## POLR2D, RNA polymerase II subunit D, Sus scrofa

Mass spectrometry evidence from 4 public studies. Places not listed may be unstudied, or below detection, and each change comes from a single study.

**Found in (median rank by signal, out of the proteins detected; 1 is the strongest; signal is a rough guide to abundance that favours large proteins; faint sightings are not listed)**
pancreatic ductal organoids — rank 3500 of 8300 (1 study)
pancreas — rank 3600 of 6900 (1 study)
endometrium — rank 3100 of 5100 (1 study)
longissimus dorsi muscle — rank 3100 of 5100 (1 study)